Title: Schizosaccharomyces pombe pcd1, Putative cytidine deaminase [Q09190]

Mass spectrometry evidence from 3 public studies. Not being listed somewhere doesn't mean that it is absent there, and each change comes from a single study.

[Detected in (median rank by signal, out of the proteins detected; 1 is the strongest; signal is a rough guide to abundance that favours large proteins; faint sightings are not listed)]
* cultured cells	rank 1100 of 2300 (1 study)

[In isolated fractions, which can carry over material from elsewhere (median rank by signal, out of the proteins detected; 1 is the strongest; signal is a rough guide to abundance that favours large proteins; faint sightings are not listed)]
* cultured cells, culture medium	rank 570 of 2800 (1 study)

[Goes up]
* phosphate-free medium for 4 h vs before starvation [Schizosaccharomyces pombe whole-cell lysates]: 2.2×
* phosphate-free medium for 8 h vs before starvation [Schizosaccharomyces pombe whole-cell lysates]: 2.9×
* phosphate-free medium for 12 h vs before starvation [Schizosaccharomyces pombe whole-cell lysates]: 3.9×
* phosphate-free medium for 24 h vs before starvation [Schizosaccharomyces pombe whole-cell lysates]: 5.8×
* phosphate starvation for 12 h vs phosphate-replete medium [culture medium of Schizosaccharomyces pombe cells grown in defined synthetic medium for 12 h]: 1.9× (n=3)